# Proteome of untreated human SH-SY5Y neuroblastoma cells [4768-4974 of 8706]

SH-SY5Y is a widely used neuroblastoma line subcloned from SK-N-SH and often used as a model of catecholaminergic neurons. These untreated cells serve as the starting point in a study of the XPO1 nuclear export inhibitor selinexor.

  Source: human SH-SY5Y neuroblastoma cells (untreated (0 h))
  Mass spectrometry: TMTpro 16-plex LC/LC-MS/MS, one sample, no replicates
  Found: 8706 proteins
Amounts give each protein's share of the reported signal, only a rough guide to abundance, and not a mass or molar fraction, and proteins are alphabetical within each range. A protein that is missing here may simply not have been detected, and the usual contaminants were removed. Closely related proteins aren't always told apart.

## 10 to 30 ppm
Symbol	Description
ABCC1	Multidrug resistance-associated protein 1
ACBD5	Acyl-CoA-binding domain-containing protein 5
ADARB1	Double-stranded RNA-specific editase 1
ADGRB1	Adhesion G protein-coupled receptor B1
ADRM1	Proteasomal ubiquitin receptor ADRM1
AKAP11	A-kinase anchor protein 11
AKAP8L	A-kinase anchor protein 8-like
AKT1S1	Proline-rich AKT1 substrate 1
ANKRD13A	Ankyrin repeat domain-containing protein 13A
ANKRD52	Serine/threonine-protein phosphatase 6 regulatory ankyrin repeat subunit C
AP5Z1	AP-5 complex subunit zeta-1
ARIH1	E3 ubiquitin-protein ligase ARIH1
ARMC8	Armadillo repeat-containing protein 8
ASF1A	Histone chaperone ASF1A
ATF6	Cyclic AMP-dependent transcription factor ATF-6 alpha
B4E365	cDNA FLJ56210, highly similar to Zinc phosphodiesterase ELAC protein 2
BCL2L13	Bcl-2-like protein 13
BNIP1	Vesicle transport protein SEC20
BRSK1	Serine/threonine-protein kinase BRSK1
BRSK2	Serine/threonine-protein kinase BRSK2
C12orf10	C12orf10 protein
C12orf57	Protein C10
C2CD4C	C2 calcium-dependent domain-containing protein 4C
C2CD5	C2 domain-containing protein 5
CABLES1	CDK5 and ABL1 enzyme substrate 1
CAMK2B	Calcium/calmodulin-dependent protein kinase type II subunit beta
CARMIL1	F-actin-uncapping protein LRRC16A
CASKIN2	Caskin-2
CASP7	Caspase-7
CCDC88A	Girdin
CDC42EP3	Cdc42 effector protein 3
CELSR3	Cadherin EGF LAG seven-pass G-type receptor 3
CENPL	Centromere protein L
CEP128	Centrosomal protein of 128 kDa
CEP250	Centrosome-associated protein CEP250
CEP43	Centrosomal protein 43
CLCN4	H(+)/Cl(-) exchange transporter 4
CLSPN	Claspin
COA4	Cytochrome c oxidase assembly factor 4 homolog, mitochondrial
COL6A1	Collagen alpha-1(VI) chain
COL6A6	Collagen alpha-6(VI) chain
COL7A1	Collagen alpha-1(VII) chain
COMMD10	COMM domain-containing protein 10
COMMD2	COMM domain-containing protein 2
CXorf38	Uncharacterized protein CXorf38
CYGB	Cytoglobin
CZIB	CXXC motif containing zinc binding protein
DAD1	Dolichyl-diphosphooligosaccharide--protein glycosyltransferase subunit DAD1
DDHD1	Phospholipase DDHD1
DGCR8	Microprocessor complex subunit DGCR8
DGKH	Diacylglycerol kinase eta
DHX34	Probable ATP-dependent RNA helicase DHX34
DLX6	Homeobox protein DLX-6
DNAH17	Dynein axonemal heavy chain 17
DNAJB2	DnaJ homolog subfamily B member 2
DNASE2	Deoxyribonuclease-2-alpha
DROSHA	Ribonuclease 3
ECSIT	Evolutionarily conserved signaling intermediate in Toll pathway, mitochondrial
ELK1	ETS domain-containing protein Elk-1
EMC3	ER membrane protein complex subunit 3
ENGASE	Cytosolic endo-beta-N-acetylglucosaminidase
EPB41L2	Band 4.1-like protein 2
EPHB2	Ephrin type-B receptor 2
ERBB4	Receptor tyrosine-protein kinase erbB-4
ETNK1	Ethanolamine kinase 1
FAT1	Protocadherin Fat 1
FBXL20	F-box/LRR-repeat protein 20
FBXO11	F-box only protein 11
FBXO7	F-box only protein 7
FERRY3	Ferry endosomal RAB5 effector complex subunit 3
FEZ1	Fasciculation and elongation protein zeta-1
FGFR1OP2	FGFR1 oncogene partner 2
FIGNL1	Fidgetin-like protein 1
FKBPL	FK506-binding protein-like
FLYWCH2	FLYWCH family member 2
FTSJ1	tRNA (cytidine(32)/guanosine(34)-2'-O)-methyltransferase
GCOM1	GRINL1A combined protein 15
GINS3	DNA replication complex GINS protein PSF3
GINS4	DNA replication complex GINS protein SLD5
GMDS	GDP-mannose 4,6 dehydratase
GNG10	Guanine nucleotide-binding protein G(I)/G(S)/G(O) subunit gamma-10
GPALPP1	GPALPP motifs-containing protein 1
GTF2H4	General transcription factor IIH subunit 4
HDHD3	Haloacid dehalogenase-like hydrolase domain-containing protein 3
HGSNAT	Heparan-alpha-glucosaminide N-acetyltransferase
HIC2	Hypermethylated in cancer 2 protein
HOOK2	Protein Hook homolog 2
HPS3	BLOC-2 complex member HPS3
IGDCC4	Immunoglobulin superfamily DCC subclass member 4
IGF1R	Insulin-like growth factor 1 receptor
INTS2	Integrator complex subunit 2
INTS5	Integrator complex subunit 5
JUP	Junction plakoglobin
KALRN	Kalirin
KDM2B	Lysine-specific demethylase 2B
KDM5A	Lysine-specific demethylase 5A
KDM6A	Lysine-specific demethylase 6A
KIAA0528	KIAA0528, isoform CRA_b
KIAA1586	E3 SUMO-protein ligase KIAA1586
KIAA1671	Uncharacterized protein KIAA1671
KIF20B	Kinesin-like protein KIF20B
KRIT1	Krev interaction trapped protein 1
LAMTOR1	Ragulator complex protein LAMTOR1
LANCL2	LanC-like protein 2
LMBRD2	G-protein coupled receptor-associated protein LMBRD2
LOC729862	LOC729862 protein
LRRC8A	Volume-regulated anion channel subunit LRRC8A
MAP3K4	Mitogen-activated protein kinase kinase kinase 4
MAP7D3	MAP7 domain-containing protein 3
MARS2	Methionine--tRNA ligase, mitochondrial
MAST2	Microtubule-associated serine/threonine-protein kinase 2
MAST3	Microtubule-associated serine/threonine-protein kinase 3
MFSD10	Major facilitator superfamily domain-containing protein 10
MND1	Meiotic nuclear division protein 1 homolog
MRTFA	Myocardin-related transcription factor A
MSI1	RNA-binding protein Musashi homolog 1
MTCL2	Microtubule cross-linking factor 2
MTNAP1	Mitochondrial nucleoid-associated protein 1
NAA35	N-alpha-acetyltransferase 35, NatC auxiliary subunit
NAB2	NGFI-A-binding protein 2
NARF	Nuclear prelamin A recognition factor
NCDN	Neurochondrin
NEURL4	Neuralized-like protein 4
NFIC	Nuclear factor 1 C-type
NFKB2	Nuclear factor NF-kappa-B p100 subunit
NISCH	Nischarin
NR2F2	COUP transcription factor 2
NRIP1	Nuclear receptor-interacting protein 1
NSA2	Ribosome biogenesis protein NSA2 homolog
NTAN1	Protein N-terminal asparagine amidohydrolase
NUB1	NEDD8 ultimate buster 1
NUDT16L1	Tudor-interacting repair regulator protein
NUDT3	Diphosphoinositol polyphosphate phosphohydrolase 1
NUFIP1	FMR1-interacting protein NUFIP1
OARD1	ADP-ribose glycohydrolase OARD1
OTULINL	Inactive ubiquitin thioesterase OTULINL
PACSIN1	Protein kinase C and casein kinase substrate in neurons protein 1
PDK2	[Pyruvate dehydrogenase (acetyl-transferring)] kinase isozyme 2, mitochondrial
PEX3	Peroxisomal biogenesis factor 3
PIK3R1	Phosphatidylinositol 3-kinase regulatory subunit alpha
PIK3R2	Phosphatidylinositol 3-kinase regulatory subunit beta
PIK3R4	Phosphoinositide 3-kinase regulatory subunit 4
PIP5K1A	Phosphatidylinositol 4-phosphate 5-kinase type-1 alpha
PIP5K1C	Phosphatidylinositol 4-phosphate 5-kinase type-1 gamma
PLEKHA3	Pleckstrin homology domain-containing family A member 3
PLEKHG3	Pleckstrin homology domain-containing family G member 3
PNKD	Probable thioesterase PNKD
PNMA8A	Paraneoplastic antigen-like protein 8A
POLA2	DNA polymerase alpha subunit B
POP1	Ribonucleases P/MRP protein subunit POP1
PRR14L	Protein PRR14L
PRUNE1	Exopolyphosphatase PRUNE1
PSMG1	Proteasome assembly chaperone 1
PTBP1_797497_128aa	
PTPN13	Tyrosine-protein phosphatase non-receptor type 13
PWWP3A	PWWP domain-containing DNA repair factor 3A
R3HDM1	R3H domain-containing protein 1
RABGEF1	Rab5 GDP/GTP exchange factor
RIMS1	Regulating synaptic membrane exocytosis protein 1
RIPOR1	Rho family-interacting cell polarization regulator 1
RLF	Zinc finger protein Rlf
RNASEH2B	Ribonuclease H2 subunit B
RNF10	E3 ubiquitin-protein ligase RNF10
SBF2	Myotubularin-related protein 13
SDC1	Syndecan-1
SDK1	Protein sidekick-1
SH3PXD2A	SH3 and PX domain-containing protein 2A
SLC12A6	Solute carrier family 12 member 6
SLC37A4	Glucose-6-phosphate exchanger SLC37A4
SLC4A7	Sodium bicarbonate cotransporter 3
SLC4A8	Electroneutral sodium bicarbonate exchanger 1
SLC5A6	Sodium-dependent multivitamin transporter
SOBP	Sine oculis-binding protein homolog
ST8SIA3	Alpha-N-acetylneuraminate alpha-2,8-sialyltransferase ST8SIA3
STX10	Syntaxin-10
SUPT7L	STAGA complex 65 subunit gamma
SVIL	Supervillin
SYT5	Synaptotagmin-5
TAF3	Transcription initiation factor TFIID subunit 3
TBCEL	Tubulin-specific chaperone cofactor E-like protein
TBX3	T-box transcription factor TBX3
TCP11L1	T-complex protein 11-like protein 1
TENT4B	Terminal nucleotidyltransferase 4B
THADA	tRNA (32-2'-O)-methyltransferase regulator THADA
TMCO1	Calcium load-activated calcium channel
TOP3A	DNA topoisomerase 3-alpha
TOP3B	DNA topoisomerase 3-beta-1
TOR1A	Torsin-1A
TRIP4	Activating signal cointegrator 1
TSC22D4	TSC22 domain family protein 4
TSPYL5	Testis-specific Y-encoded-like protein 5
UBXN4	UBX domain-containing protein 4
UCK2	Uridine-cytidine kinase 2
UGGT2	UDP-glucose:glycoprotein glucosyltransferase 2
UNG	Uracil-DNA glycosylase
USP32	Ubiquitin carboxyl-terminal hydrolase 32
VAV2	Guanine nucleotide exchange factor VAV2
WDR19	WD repeat-containing protein 19
YJU2	Splicing factor YJU2
ZFC3H1	Zinc finger C3H1 domain-containing protein
ZFP106	Zinc finger protein 106 homolog (Mouse), isoform CRA_a
ZNF576	Zinc finger protein 576
ZNF724	Zinc finger protein 724
ZNF787	Zinc finger protein 787
ZNHIT6	Box C/D snoRNA protein 1
ZSCAN21	Zinc finger and SCAN domain-containing protein 21
ZZZ3	ZZ-type zinc finger-containing protein 3